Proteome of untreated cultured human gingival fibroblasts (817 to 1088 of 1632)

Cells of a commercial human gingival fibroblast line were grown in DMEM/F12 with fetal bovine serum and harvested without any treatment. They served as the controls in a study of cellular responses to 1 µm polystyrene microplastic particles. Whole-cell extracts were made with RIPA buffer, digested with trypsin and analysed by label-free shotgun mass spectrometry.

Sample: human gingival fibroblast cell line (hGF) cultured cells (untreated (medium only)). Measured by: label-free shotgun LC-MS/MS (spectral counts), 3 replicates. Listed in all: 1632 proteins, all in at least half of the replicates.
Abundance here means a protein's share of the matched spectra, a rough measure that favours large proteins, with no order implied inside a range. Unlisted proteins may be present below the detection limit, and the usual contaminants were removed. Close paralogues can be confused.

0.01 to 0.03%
Gene name	Accession	Name
AAK1	Q2M2I8	AP2-associated protein kinase 1
ABCF1	Q8NE71	ATP-binding cassette sub-family F member 1
ACBD3	Q9H3P7	Golgi resident protein GCP60
ACIN1	Q9UKV3	Apoptotic chromatin condensation inducer in the nucleus
ACSL3	O95573	Fatty acid CoA ligase Acsl3
ADGRE5	P48960	Adhesion G protein-coupled receptor E5
ADPGK	Q9BRR6	ADP-dependent glucokinase
AIMP1	Q12904	Aminoacyl tRNA synthase complex-interacting multifunctional protein 1
AIP	O00170	AH receptor-interacting protein
AKR1B1	P15121	Aldo-keto reductase family 1 member B1
ALDH16A1	Q8IZ83	Aldehyde dehydrogenase family 16 member A1
ALDH2	P05091	Aldehyde dehydrogenase, mitochondrial
ALYREF	Q86V81	THO complex subunit 4
ANP32A	P39687	Acidic leucine-rich nuclear phosphoprotein 32 family member A
AP1B1	Q10567	AP-1 complex subunit beta-1
APEX1	P27695	DNA repair nuclease/redox regulator APEX1
APMAP	Q9HDC9	Adipocyte plasma membrane-associated protein
ARF4	P18085	ADP-ribosylation factor 4
ARFGAP3	Q9NP61	ADP-ribosylation factor GTPase-activating protein 3
ARFIP1	P53367	Arfaptin-1
ARHGAP17	Q68EM7	Rho GTPase-activating protein 17
ARHGAP18	Q8N392	Rho GTPase-activating protein 18
ARL6IP5	O75915	PRA1 family protein 3
ARL8B	Q9NVJ2	ADP-ribosylation factor-like protein 8B
ARMCX3	Q9UH62	Armadillo repeat-containing X-linked protein 3
ASMTL	O95671	Probable bifunctional dTTP/UTP pyrophosphatase/methyltransferase protein
ATG3	Q9NT62	Ubiquitin-like-conjugating enzyme ATG3
ATP2C1	P98194	Calcium-transporting ATPase type 2C member 1
ATP5F1C	P36542	ATP synthase F(1) complex subunit gamma, mitochondrial
ATP6V1E1	P36543	V-type proton ATPase subunit E 1
BLVRA	P53004	Biliverdin reductase A
BUB3	O43684	Mitotic checkpoint protein BUB3
C1QBP	Q07021	Complement component 1 Q subcomponent-binding protein, mitochondrial
CACYBP	Q9HB71	Calcyclin-binding protein
CARS1	P49589	Cysteine--tRNA ligase, cytoplasmic
CBS	P35520	Cystathionine beta-synthase
CCDC124	Q96CT7	Coiled-coil domain-containing protein 124
CCDC47	Q96A33	PAT complex subunit CCDC47
CD59	P13987	CD59 glycoprotein
CD99	P14209	CD99 antigen
CDV3	Q9UKY7	Protein CDV3 homolog
CEP170	Q5SW79	Centrosomal protein of 170 kDa
CFL2	Q9Y281	Cofilin-2
CLASP1	Q7Z460	CLIP-associating protein 1
CLTA	P09496	Clathrin light chain A
CNBP	P62633	CCHC-type zinc finger nucleic acid binding protein
COLGALT1	Q8NBJ5	Procollagen galactosyltransferase 1
COMT	P21964	Catechol O-methyltransferase
COX5A	P20674	Cytochrome c oxidase subunit 5A, mitochondrial
CPSF6	Q16630	Cleavage and polyadenylation specificity factor subunit 6
CRIP2	P52943	Cysteine-rich protein 2
CRYAB	P02511	Alpha-crystallin B chain
CRYZ	Q08257	Quinone oxidoreductase
CSPG4	Q6UVK1	Chondroitin sulfate proteoglycan 4
CSRP1	P21291	Cysteine and glycine-rich protein 1
CSTB	P04080	Cystatin-B
CTPS1	P17812	CTP synthase 1
CTSZ	Q9UBR2	Cathepsin Z
DAB2	P98082	Disabled homolog 2
DDX6	P26196	Probable ATP-dependent RNA helicase DDX6
DEK	P35659	Protein DEK
DFFA	O00273	DNA fragmentation factor subunit alpha
DNAJB1	P25685	DnaJ homolog subfamily B member 1
DTYMK	P23919	Thymidylate kinase
DUSP3	P51452	Dual specificity protein phosphatase 3
DYNC1LI1	Q9Y6G9	Cytoplasmic dynein 1 light intermediate chain 1
ECH1	Q13011	Delta(3,5)-Delta(2,4)-dienoyl-CoA isomerase, mitochondrial
ECHS1	P30084	Enoyl-CoA hydratase, mitochondrial
EFHD2	Q96C19	EF-hand domain-containing protein D2
EFTUD2	Q15029	116 kDa U5 small nuclear ribonucleoprotein component
EIF2A	Q9BY44	Eukaryotic translation initiation factor 2A
EIF3F	O00303	Eukaryotic translation initiation factor 3 subunit F
EIF4A2	Q14240	Eukaryotic initiation factor 4A-II
EIF6	P56537	Eukaryotic translation initiation factor 6
ELOC	Q15369	Elongin-C
ENAH	Q8N8S7	Protein enabled homolog
EPN1	Q9Y6I3	Epsin-1
ESD	P10768	S-formylglutathione hydrolase
ESYT2	A0FGR8	Extended synaptotagmin-2
ETF1	P62495	Eukaryotic peptide chain release factor subunit 1
EWSR1	Q01844	RNA-binding protein EWS
EXOC8	Q8IYI6	Exocyst complex component 8
FAM3C	Q92520	Protein FAM3C
FARSA	Q9Y285	Phenylalanine--tRNA ligase alpha subunit
FGF2	P09038	Fibroblast growth factor 2
FKBP2	P26885	Peptidyl-prolyl cis-trans isomerase FKBP2
FLOT1	O75955	Flotillin-1
FXR1	P51114	RNA-binding protein FXR1
GBF1	Q92538	Golgi-specific brefeldin A-resistance guanine nucleotide exchange factor 1
GMFB	P60983	Glia maturation factor beta
GMPS	P49915	GMP synthase [glutamine-hydrolyzing]
GNAQ	P50148	Guanine nucleotide-binding protein G(q) subunit alpha
GNB2	P62879	Guanine nucleotide-binding protein G(I)/G(S)/G(T) subunit beta-2
GNG12	Q9UBI6	Guanine nucleotide-binding protein G(I)/G(S)/G(O) subunit gamma-12
GOLGA4	Q13439	Golgin subfamily A member 4
GPS1	Q13098	COP9 signalosome complex subunit 1
GPSM1	Q86YR5	G-protein-signaling modulator 1
GRHPR	Q9UBQ7	Glyoxylate reductase/hydroxypyruvate reductase
GRN	P28799	Progranulin
GSDME	O60443	Gasdermin-E
H6PD	O95479	GDH/6PGL endoplasmic bifunctional protein
HEXB	P07686	Beta-hexosaminidase subunit beta
HGS	O14964	Hepatocyte growth factor-regulated tyrosine kinase substrate
HNRNPA0	Q13151	Heterogeneous nuclear ribonucleoprotein A0
HNRNPDL	O14979	Heterogeneous nuclear ribonucleoprotein D-like
HNRNPH2	P55795	Heterogeneous nuclear ribonucleoprotein H2
HNRNPH3	P31942	Heterogeneous nuclear ribonucleoprotein H3
HPRT1	P00492	Hypoxanthine-guanine phosphoribosyltransferase
HSDL2	Q6YN16	Hydroxysteroid dehydrogenase-like protein 2
ILK	Q13418	Scaffold protein ILK
IMPA1	P29218	Inositol monophosphatase 1
IPO7	O95373	Importin-7
IST1	P53990	IST1 homolog
ITGA1	P56199	Integrin alpha-1
KIRREL1	Q96J84	Kin of IRRE-like protein 1
KPNA6	O60684	Importin subunit alpha-7
LARS1	Q9P2J5	Leucine--tRNA ligase, cytoplasmic
LETM1	O95202	Mitochondrial proton/calcium exchanger protein
LIMS1	P48059	LIM and senescent cell antigen-like-containing domain protein 1
LUZP1	Q86V48	Leucine zipper protein 1
MACF1	Q9UPN3	Microtubule-actin cross-linking factor 1, isoforms 1/2/3/4/5
MAGED2	Q9UNF1	Melanoma-associated antigen D2
MAP7D1	Q3KQU3	MAP7 domain-containing protein 1
MCM3	P25205	DNA replication licensing factor MCM3
MEAK7	Q6P9B6	MTOR-associated protein MEAK7
METAP1	P53582	Methionine aminopeptidase 1
MICAL1	Q8TDZ2	[F-actin]-monooxygenase MICAL1
MIF	P14174	Macrophage migration inhibitory factor
MTAP	Q13126	S-methyl-5'-thioadenosine phosphorylase
MTCH2	Q9Y6C9	Mitochondrial carrier homolog 2
MTPN	P58546	Myotrophin
MYDGF	Q969H8	Myeloid-derived growth factor
MYG1	Q9HB07	MYG1 exonuclease
MYL9	P24844	Myosin regulatory light polypeptide 9
NAA15	Q9BXJ9	N-alpha-acetyltransferase 15, NatA auxiliary subunit
NAGA	P17050	Alpha-N-acetylgalactosaminidase
NAGK	Q9UJ70	N-acetyl-D-glucosamine kinase
NCKAP1	Q9Y2A7	Nck-associated protein 1
NDRG1	Q92597	Protein NDRG1
NEK7	Q8TDX7	Serine/threonine-protein kinase Nek7
NOP56	O00567	Nucleolar protein 56
NPLOC4	Q8TAT6	Nuclear protein localization protein 4 homolog
NRAS	P01111	GTPase NRas
NUDC	Q9Y266	Nuclear migration protein nudC
NUP93	Q8N1F7	Nuclear pore complex protein Nup93
OAT	P04181	Ornithine aminotransferase, mitochondrial
OLA1	Q9NTK5	Obg-like ATPase 1
PACSIN2	Q9UNF0	Protein kinase C and casein kinase substrate in neurons protein 2
PARP1	P09874	Poly [ADP-ribose] polymerase 1
PARP4	Q9UKK3	Protein mono-ADP-ribosyltransferase PARP4
PARVA	Q9NVD7	Alpha-parvin
PBDC1	Q9BVG4	Protein PBDC1
PCMT1	P22061	Protein-L-isoaspartate(D-aspartate) O-methyltransferase
PDCD5	O14737	Programmed cell death protein 5
PDHA1	P08559	Pyruvate dehydrogenase E1 component subunit alpha, somatic form, mitochondrial
PDLIM2	Q96JY6	PDZ and LIM domain protein 2
PDLIM7	Q9NR12	PDZ and LIM domain protein 7
PDXK	O00764	Pyridoxal kinase
PFAS	O15067	Phosphoribosylformylglycinamidine synthase
PFDN2	Q9UHV9	Prefoldin subunit 2
PFDN4	Q9NQP4	Prefoldin subunit 4
PFDN5	Q99471	Prefoldin subunit 5
PFKL	P17858	ATP-dependent 6-phosphofructokinase, liver type
PHLDB1	Q86UU1	Pleckstrin homology-like domain family B member 1
PLCB4	Q15147	1-phosphatidylinositol 4,5-bisphosphate phosphodiesterase beta-4
PLCD1	P51178	1-phosphatidylinositol 4,5-bisphosphate phosphodiesterase delta-1
PPA1	Q15181	Inorganic pyrophosphatase
PPM1G	O15355	Protein phosphatase 1G
PPP2R2A	P63151	Serine/threonine-protein phosphatase 2A 55 kDa regulatory subunit B alpha isoform
PPP5C	P53041	Serine/threonine-protein phosphatase 5
PRDX3	P30048	Thioredoxin-dependent peroxide reductase, mitochondrial
PRDX5	P30044	Peroxiredoxin-5, mitochondrial
PRPF19	Q9UMS4	Pre-mRNA-processing factor 19
PRRC2C	Q9Y520	Protein PRRC2C
PSMA2	P25787	Proteasome subunit alpha type-2
PSMB4	P28070	Proteasome subunit beta type-4
PSMD7	P51665	26S proteasome non-ATPase regulatory subunit 7
PSME1	Q06323	Proteasome activator complex subunit 1
PSPC1	Q8WXF1	Paraspeckle component 1
PTMA	P06454	Prothymosin alpha
PTMS	P20962	Parathymosin
PUF60	Q9UHX1	Poly(U)-binding-splicing factor PUF60
PYGL	P06737	Glycogen phosphorylase, liver form
RAB18	Q9NP72	Ras-related protein Rab-18
RAB3GAP2	Q9H2M9	Rab3 GTPase-activating protein non-catalytic subunit
RAB5A	P20339	Ras-related protein Rab-5A
RAB5B	P61020	Ras-related protein Rab-5B
RAD23B	P54727	UV excision repair protein RAD23 homolog B
RANBP2	P49792	E3 SUMO-protein ligase RanBP2
RASA1	P20936	Ras GTPase-activating protein 1
RBBP4	Q09028	Histone-binding protein RBBP4
RBM39	Q14498	RNA-binding protein 39
RBM4	Q9BWF3	RNA-binding protein 4
RCN2	Q14257	Reticulocalbin-2
RECK	O95980	Reversion-inducing cysteine-rich protein with Kazal motifs
REEP5	Q00765	Receptor expression-enhancing protein 5
RIC8A	Q9NPQ8	Chaperone Ric-8A
ROCK1	Q13464	Rho-associated protein kinase 1
RPL11	P62913	Large ribosomal subunit protein uL5
RPL19	P84098	Large ribosomal subunit protein eL19
RPL29	P47914	Large ribosomal subunit protein eL29
RPL32	P62910	Large ribosomal subunit protein eL32
RPL35	P42766	Large ribosomal subunit protein uL29
RPL35A	P18077	Large ribosomal subunit protein eL33
RPS16	P62249	Small ribosomal subunit protein uS9
RPS21	P63220	Small ribosomal subunit protein eS21
RPS24	P62847	Small ribosomal subunit protein eS24
RPS26	P62854	Small ribosomal subunit protein eS26
RPS29	P62273	Small ribosomal subunit protein uS14
RPS9	P46781	Small ribosomal subunit protein uS4
RRAS2	P62070	Ras-related protein R-Ras2
RTRAF	Q9Y224	RNA transcription, translation and transport factor protein
S100A10	P60903	Protein S100-A10
SAE1	Q9UBE0	SUMO-activating enzyme subunit 1
SAR1A	Q9NR31	Small COPII coat GTPase SAR1A
SCARB2	Q14108	Lysosome membrane protein 2
SCCPDH	Q8NBX0	Saccharopine dehydrogenase-like oxidoreductase
SET	Q01105	Protein SET
SGTA	O43765	Small glutamine-rich tetratricopeptide repeat-containing protein alpha
SH2D4A	Q9H788	SH2 domain-containing protein 4A
SH3GLB1	Q9Y371	Endophilin-B1
SKP1	P63208	S-phase kinase-associated protein 1
SLK	Q9H2G2	STE20-like serine/threonine-protein kinase
SMS	P52788	Spermine synthase
SNAP23	O00161	Synaptosomal-associated protein 23
SNRPD3	P62318	Small nuclear ribonucleoprotein Sm D3
SNX18	Q96RF0	Sorting nexin-18
SNX3	O60493	Sorting nexin-3
SPTLC1	O15269	Serine palmitoyltransferase 1
SQOR	Q9Y6N5	Sulfide:quinone oxidoreductase, mitochondrial
SRI	P30626	Sorcin
SRP14	P37108	Signal recognition particle 14 kDa protein
SRRT	Q9BXP5	Serrate RNA effector molecule homolog
SRSF6	Q13247	Serine/arginine-rich splicing factor 6
SSBP1	Q04837	Single-stranded DNA-binding protein, mitochondrial
ST13/ST13P5	P50502	Hsc70-interacting protein
STAT2	P52630	Signal transducer and activator of transcription 2
STAU1	O95793	Double-stranded RNA-binding protein Staufen homolog 1
STK3	Q13188	Serine/threonine-protein kinase 3
STOML2	Q9UJZ1	Stomatin-like protein 2, mitochondrial
STRN3	Q13033	Striatin-3
STXBP1	P61764	Syntaxin-binding protein 1
SUCLA2	Q9P2R7	Succinate--CoA ligase [ADP-forming] subunit beta, mitochondrial
SUCLG1	P53597	Succinate--CoA ligase [ADP/GDP-forming] subunit alpha, mitochondrial
SUMF2	Q8NBJ7	Inactive C-alpha-formylglycine-generating enzyme 2
SUMO2	P61956	Small ubiquitin-related modifier 2
SUN1	O94901	SUN domain-containing protein 1
SWAP70	Q9UH65	Switch-associated protein 70
SYNC	Q9H7C4	Syncoilin
SYNPO2	Q9UMS6	Synaptopodin-2
TBL2	Q9Y4P3	Transducin beta-like protein 2
THOP1	P52888	Thimet oligopeptidase
TMED7	Q9Y3B3	Transmembrane emp24 domain-containing protein 7
TMEM109	Q9BVC6	Voltage-gated monoatomic cation channel TMEM109
TMX3	Q96JJ7	Protein disulfide-isomerase TMX3
TOM1L2	Q6ZVM7	TOM1-like protein 2
TOMM70	O94826	Mitochondrial import receptor subunit TOM70
TRA2B	P62995	Transformer-2 protein homolog beta
TTLL12	Q14166	Tubulin--tyrosine ligase-like protein 12
UBA3	Q8TBC4	NEDD8-activating enzyme E1 catalytic subunit
UBE2N/UBE2NL	P61088	Ubiquitin-conjugating enzyme E2 N
UBQLN2	Q9UHD9	Ubiquilin-2
UBXN1	Q04323	UBX domain-containing protein 1
UCHL3	P15374	Ubiquitin carboxyl-terminal hydrolase isozyme L3
UFL1	O94874	E3 UFM1-protein ligase 1
VAPA	Q9P0L0	Vesicle-associated membrane protein-associated protein A
VASN	Q6EMK4	Vasorin
VPS26A	O75436	Vacuolar protein sorting-associated protein 26A
WASF2	Q9Y6W5	Actin-binding protein WASF2
WASHC4	Q2M389	WASH complex subunit 4
XPO1	O14980	Exportin-1
YBX3	P16989	Y-box-binding protein 3